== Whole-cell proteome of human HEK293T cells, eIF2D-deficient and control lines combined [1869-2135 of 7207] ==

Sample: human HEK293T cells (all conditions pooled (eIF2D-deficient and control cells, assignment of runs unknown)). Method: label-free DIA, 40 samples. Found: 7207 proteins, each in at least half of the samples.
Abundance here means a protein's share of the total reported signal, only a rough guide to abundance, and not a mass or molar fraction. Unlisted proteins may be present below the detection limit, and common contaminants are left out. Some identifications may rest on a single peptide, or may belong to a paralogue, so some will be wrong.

1869. SLK [Q9H2G2]	72 ppm
1870. CDCA8 [Q53HL2]	72 ppm
1871. TM9SF3 [Q9HD45]	72 ppm
1872. KIFBP [Q96EK5]	72 ppm
1873. TIMM10 [P62072]	72 ppm
1874. ISYNA1 [Q9NPH2]	72 ppm
1875. ATXN7L3B [Q96GX2]	72 ppm
1876. EARS2 [Q5JPH6]	72 ppm
1877. REEP5 [Q00765]	72 ppm
1878. PCF11 [O94913]	72 ppm
1879. CGGBP1 [Q9UFW8]	72 ppm
1880. XRCC1 [P18887]	72 ppm
1881. TELO2 [Q9Y4R8]	72 ppm
1882. AKAP1 [Q92667]	71 ppm
1883. NUB1 [Q9Y5A7]	71 ppm
1884. SPECC1 [Q5M775]	71 ppm
1885. HLTF [Q14527]	71 ppm
1886. IDI1 [Q13907]	71 ppm
1887. TSFM [P43897]	71 ppm
1888. ATG2B [Q96BY7]	71 ppm
1889. EXOSC3 [Q9NQT5]	71 ppm
1890. BAG2 [O95816]	71 ppm
1891. NCOA5 [Q9HCD5]	71 ppm
1892. YIF1A [O95070]	71 ppm
1893. NKRF [O15226]	71 ppm
1894. PPP4C [P60510]	71 ppm
1895. ATP6AP2 [O75787]	71 ppm
1896. TPX2 [Q9ULW0]	71 ppm
1897. DNAJA2 [O60884]	71 ppm
1898. NCBP2 [P52298]	71 ppm
1899. SYAP1 [Q96A49]	71 ppm
1900. NIPSNAP3A [Q9UFN0]	71 ppm
1901. LIG1 [P18858]	71 ppm
1902. KRI1 [Q8N9T8]	71 ppm
1903. POLR1A [O95602]	71 ppm
1904. CHMP4B [Q9H444]	71 ppm
1905. CDC42 [P60953]	71 ppm
1906. NUP35 [Q8NFH5]	71 ppm
1907. RBM12 [Q9NTZ6]	71 ppm
1908. NDUFAF4 [Q9P032]	70 ppm
1909. CHAF1B [Q13112]	70 ppm
1910. STXBP3 [O00186]	70 ppm
1911. RNF13 [O43567]	70 ppm
1912. NEURL4 [Q96JN8]	70 ppm
1913. ELP1 [O95163]	70 ppm
1914. AGL [P35573]	70 ppm
1915. GMEB1 [Q9Y692]	70 ppm
1916. RBFOX2 [O43251]	70 ppm
1917. RPRD2 [Q5VT52]	70 ppm
1918. RBM25 [P49756]	70 ppm
1919. OCIAD1 [Q9NX40]	70 ppm
1920. SLC25A24 [Q6NUK1]	70 ppm
1921. ORC4 [O43929]	70 ppm
1922. MTARC1/MTARC2 [Q5VT66]	70 ppm
1923. FAM98A [Q8NCA5]	70 ppm
1924. UBA6 [A0AVT1]	70 ppm
1925. SART3 [Q15020]	70 ppm
1926. APEH [P13798]	70 ppm
1927. P3H1 [Q32P28]	70 ppm
1928. YARS2 [Q9Y2Z4]	70 ppm
1929. DHX40 [Q8IX18]	70 ppm
1930. NUDT1 [P36639]	70 ppm
1931. MAVS [Q7Z434]	69 ppm
1932. ILVBL [A1L0T0]	69 ppm
1933. AHCYL1/AHCYL2 [O43865]	69 ppm
1934. WDR6 [Q9NNW5]	69 ppm
1935. FANCI [Q9NVI1]	69 ppm
1936. NXF1 [Q9UBU9]	69 ppm
1937. ARMCX3 [Q9UH62]	69 ppm
1938. ZCCHC3 [Q9NUD5]	69 ppm
1939. NFYB [P25208]	69 ppm
1940. GLB1 [P16278]	69 ppm
1941. CLPP [Q16740]	69 ppm
1942. COPS4 [Q9BT78]	69 ppm
1943. THYN1 [Q9P016]	69 ppm
1944. GRSF1 [Q12849]	69 ppm
1945. TUBB2A/TUBB2B [Q13885]	69 ppm
1946. KPNA6 [O60684]	69 ppm
1947. RFC3 [P40938]	69 ppm
1948. PRKACA [P17612]	69 ppm
1949. CAPN2 [P17655]	69 ppm
1950. COQ6 [Q9Y2Z9]	69 ppm
1951. PTGES2 [Q9H7Z7]	69 ppm
1952. PPP3CA [Q08209]	69 ppm
1953. GFPT1 [Q06210]	69 ppm
1954. CYFIP1 [Q7L576]	69 ppm
1955. MBD3 [O95983]	69 ppm
1956. COX7A2L [O14548]	68 ppm
1957. ALCAM [Q13740]	68 ppm
1958. SF3B5 [Q9BWJ5]	68 ppm
1959. XPNPEP1 [Q9NQW7]	68 ppm
1960. BRD8 [Q9H0E9]	68 ppm
1961. IKBIP [Q70UQ0]	68 ppm
1962. MAP7D1 [Q3KQU3]	68 ppm
1963. GTF2B [Q00403]	68 ppm
1964. TAF2 [Q6P1X5]	68 ppm
1965. KIF2C [Q99661]	68 ppm
1966. CISD2 [Q8N5K1]	68 ppm
1967. OXA1L [Q15070]	68 ppm
1968. SRPK1 [Q96SB4]	68 ppm
1969. CDK11B [P21127]	68 ppm
1970. DYNC1LI2 [O43237]	68 ppm
1971. PEX19 [P40855]	68 ppm
1972. SNX12 [Q9UMY4]	68 ppm
1973. POMP [Q9Y244]	68 ppm
1974. HBS1L [Q9Y450]	68 ppm
1975. NRDC [O43847]	68 ppm
1976. SEC63 [Q9UGP8]	68 ppm
1977. TBC1D15 [Q8TC07]	67 ppm
1978. GTF2F1 [P35269]	67 ppm
1979. PUM3 [Q15397]	67 ppm
1980. SUZ12 [Q15022]	67 ppm
1981. EHD1/EHD3 [Q9H4M9]	67 ppm
1982. NDUFB3 [O43676]	67 ppm
1983. RAVER1 [Q8IY67]	67 ppm
1984. TRRAP [Q9Y4A5]	67 ppm
1985. CMAS [Q8NFW8]	67 ppm
1986. IRF2BP2/IRF2BPL [Q7Z5L9]	67 ppm
1987. FSCN1 [Q16658]	67 ppm
1988. FNBP4 [Q8N3X1]	67 ppm
1989. RNF20 [Q5VTR2]	67 ppm
1990. SNF8 [Q96H20]	67 ppm
1991. CDC34 [P49427]	67 ppm
1992. EIF2A [Q9BY44]	67 ppm, detected in 32 of 40
1993. ABCB7 [O75027]	67 ppm
1994. GNS [P15586]	67 ppm
1995. KIN [O60870]	67 ppm
1996. SPEN [Q96T58]	67 ppm
1997. ISY1 [Q9ULR0]	67 ppm
1998. PIGS [Q96S52]	66 ppm
1999. TBC1D4 [O60343]	66 ppm
2000. SCARB2 [Q14108]	66 ppm
2001. TP53RK [Q96S44]	66 ppm
2002. HECTD1 [Q9ULT8]	66 ppm
2003. PPP6C [O00743]	66 ppm
2004. RNF126 [Q9BV68]	66 ppm
2005. INTS13 [Q9NVM9]	66 ppm
2006. SPAG9 [O60271]	66 ppm
2007. POLD2 [P49005]	66 ppm
2008. MCAT [Q8IVS2]	66 ppm
2009. PSMD9 [O00233]	66 ppm
2010. TM9SF2 [Q99805]	66 ppm
2011. IRF2BP1 [Q8IU81]	66 ppm
2012. DNAJB11 [Q9UBS4]	66 ppm
2013. RDX [P35241]	66 ppm
2014. SRSF6 [Q13247]	66 ppm
2015. UQCC1 [Q9NVA1]	66 ppm
2016. SLC35A4 [L0R6Q1]	66 ppm
2017. FDPS [P14324]	66 ppm
2018. TMSB4X [P62328]	65 ppm, detected in 36 of 40
2019. CCDC134 [Q9H6E4]	65 ppm
2020. POGZ [Q7Z3K3]	65 ppm
2021. DMAP1 [Q9NPF5]	65 ppm
2022. MT-ND6 [P03923]	65 ppm
2023. PRP4K [Q13523]	65 ppm
2024. ABCC1 [P33527]	65 ppm
2025. PDS5B [Q9NTI5]	65 ppm
2026. RBM12B [Q8IXT5]	65 ppm
2027. YTHDC1 [Q96MU7]	65 ppm
2028. GBF1 [Q92538]	65 ppm
2029. NELFCD [Q8IXH7]	65 ppm
2030. NUP98 [P52948]	65 ppm
2031. CDC27 [P30260]	65 ppm
2032. PAPOLA [P51003]	65 ppm
2033. NMD3 [Q96D46]	65 ppm
2034. MOGS [Q13724]	65 ppm
2035. PRKAA2 [P54646]	65 ppm
2036. TUBGCP4 [Q9UGJ1]	65 ppm
2037. GPATCH4 [Q5T3I0]	65 ppm
2038. DIMT1 [Q9UNQ2]	65 ppm
2039. PTRH2 [Q9Y3E5]	65 ppm
2040. TRAM1 [Q15629]	65 ppm
2041. TFB1M [Q8WVM0]	65 ppm
2042. DDX52 [Q9Y2R4]	65 ppm
2043. PSMB3 [P49720]	65 ppm
2044. PANK4 [Q9NVE7]	64 ppm
2045. DNAJC11 [Q9NVH1]	64 ppm
2046. RMDN1 [Q96DB5]	64 ppm
2047. MIEF1 [Q9NQG6]	64 ppm
2048. STX7 [O15400]	64 ppm
2049. DHX38 [Q92620]	64 ppm
2050. TBC1D13 [Q9NVG8]	64 ppm
2051. SYMPK [Q92797]	64 ppm
2052. TCEAL4 [Q96EI5]	64 ppm
2053. MPP2/PALS2 [Q14168]	64 ppm
2054. PWP1 [Q13610]	64 ppm
2055. CASTOR2 [A6NHX0]	64 ppm
2056. CHP1 [Q99653]	64 ppm
2057. UBL4A [P11441]	64 ppm
2058. FIS1 [Q9Y3D6]	64 ppm
2059. CLTB [P09497]	64 ppm
2060. OPA1 [O60313]	64 ppm
2061. ANKHD1 [Q8IWZ3]	64 ppm
2062. RELA [Q04206]	64 ppm
2063. AFG3L2 [Q9Y4W6]	64 ppm
2064. NRF1 [Q16656]	64 ppm
2065. ARMC6 [Q6NXE6]	63 ppm
2066. PPP1R7 [Q15435]	63 ppm
2067. ASCC2 [Q9H1I8]	63 ppm
2068. GAA [P10253]	63 ppm
2069. ATP6V1B2 [P21281]	63 ppm
2070. MRPL58 [Q14197]	63 ppm
2071. PPP1R8 [Q12972]	63 ppm
2072. ERAL1 [O75616]	63 ppm
2073. GALNT7 [Q86SF2]	63 ppm
2074. TUBGCP2 [Q9BSJ2]	63 ppm
2075. XAB2 [Q9HCS7]	63 ppm
2076. STX18 [Q9P2W9]	63 ppm
2077. POLR2G [P62487]	63 ppm
2078. TMX4 [Q9H1E5]	63 ppm
2079. HIBCH [Q6NVY1]	63 ppm
2080. AARS2 [Q5JTZ9]	63 ppm
2081. ELP3 [Q9H9T3]	63 ppm
2082. SRP19 [P09132]	63 ppm
2083. KIF22 [Q14807]	63 ppm
2084. OSBPL8 [Q9BZF1]	63 ppm
2085. TSPYL1 [Q9H0U9]	63 ppm
2086. GLUL [P15104]	63 ppm
2087. POLRMT [O00411]	63 ppm
2088. SNX1 [Q13596]	63 ppm
2089. TIMM22 [Q9Y584]	63 ppm
2090. TXLNG [Q9NUQ3]	63 ppm
2091. WTAP [Q15007]	63 ppm
2092. SRPRA [P08240]	63 ppm
2093. WDR74 [Q6RFH5]	63 ppm
2094. HSPB1 [P04792]	63 ppm
2095. RWDD1 [Q9H446]	62 ppm
2096. SLC37A4 [O43826]	62 ppm
2097. CSTF1 [Q05048]	62 ppm
2098. NUCKS1 [Q9H1E3]	62 ppm
2099. DHX29 [Q7Z478]	62 ppm
2100. RGPD3/RGPD4 [A6NKT7]	62 ppm, detected in 29 of 40
2101. CTNNBL1 [Q8WYA6]	62 ppm
2102. MYADM [Q96S97]	62 ppm
2103. SAAL1 [Q96ER3]	62 ppm
2104. MT-ND3 [P03897]	62 ppm
2105. CDV3 [Q9UKY7]	62 ppm
2106. HARS2 [P49590]	62 ppm
2107. RBM22 [Q9NW64]	62 ppm
2108. CLPX [O76031]	62 ppm
2109. SNAPIN [O95295]	62 ppm
2110. GUK1 [Q16774]	62 ppm
2111. TFB2M [Q9H5Q4]	62 ppm
2112. TP53BP1 [Q12888]	62 ppm
2113. CPSF1 [Q10570]	62 ppm
2114. GTF3C5 [Q9Y5Q8]	61 ppm
2115. TRMT2A [Q8IZ69]	61 ppm
2116. RAP2A/RAP2B/RAP2C [P10114]	61 ppm
2117. SEC61A1 [P61619]	61 ppm
2118. TLE4 [Q04727]	61 ppm
2119. MAP2K6 [P52564]	61 ppm
2120. AP1G1 [O43747]	61 ppm
2121. LIN7C [Q9NUP9]	61 ppm
2122. NDUFA8 [P51970]	61 ppm
2123. NT5DC2 [Q9H857]	61 ppm
2124. RFC2 [P35250]	61 ppm
2125. SATB1/SATB2 [Q01826]	61 ppm
2126. PPP4R3A [Q6IN85]	61 ppm
2127. PIH1D1 [Q9NWS0]	61 ppm
2128. YTHDF3 [Q7Z739]	61 ppm
2129. BUD31 [P41223]	61 ppm
2130. HEATR3 [Q7Z4Q2]	61 ppm
2131. HEXIM1 [O94992]	61 ppm
2132. MAGT1 [Q9H0U3]	61 ppm
2133. WDR82 [Q6UXN9]	61 ppm
2134. MTA3 [Q9BTC8]	61 ppm
2135. UBR4 [Q5T4S7]	61 ppm